## Free fatty acids, bile acids and eicosanoids in plasma of adult male wild-type mice

Adult male wild-type mice, the controls for the Dp16 Down syndrome model, were bled by cardiac puncture after euthanasia, and plasma was collected in lithium heparin. A targeted negative-mode LC-MS method was applied to methanol extracts. It measures free fatty acids, bile acids, lysophosphatidic acids and eicosanoid-type mediators.

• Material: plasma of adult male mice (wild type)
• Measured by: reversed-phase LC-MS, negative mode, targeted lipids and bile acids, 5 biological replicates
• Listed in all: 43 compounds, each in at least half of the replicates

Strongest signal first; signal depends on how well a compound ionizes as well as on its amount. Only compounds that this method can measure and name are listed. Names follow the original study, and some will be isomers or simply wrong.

1. Palmitic acid
2. Oleic acid
3. Linoleic acid
4. Stearic acid
5. Palmitoleic acid
6. Arachidonic acid
7. Docosahexaenoic acid
8. gamma-Linolenic acid
9. Dihomo-gamma-linolenic acid
10. Myristic acid
11. 15(S)-HETE
12. Docosapentaenoic acid
13. Adrenic acid
14. EPA
15. Capric acid
16. Lauric acid
17. Myristoleic acid
18. LPA 16:0
19. LPA 18:2
20. Cholic acid
21. LPA 20:4
22. 13-HODE
23. 9-HODE
24. Taurocholic acid
25. LPA 18:0
26. 12,13-DiHOME
27. LPA 22:6
28. LPA 17:1
29. Tauromuricholic acid
30. LPA 18:1
31. Dodecanedioic acid
32. Muricholic acid
33. LTB4
34. Taurodeoxycholic acid
35. Prostaglandin A2
36. LPA 16:1
37. Taurochenodeoxycholic acid
38. LPA 14:0
39. Prostaglandin E2
40. Prostaglandin J2
41. Resolvin E1
42. Prostaglandin B2
43. Tauroursodeoxycholic acid

Palmitic, oleic, linoleic and stearic acid dominate the signal, followed by palmitoleic, arachidonic and docosahexaenoic acid. Bile acids and prostaglandins are present at low intensity, and tauroursodeoxycholic acid is among the weakest signals detected.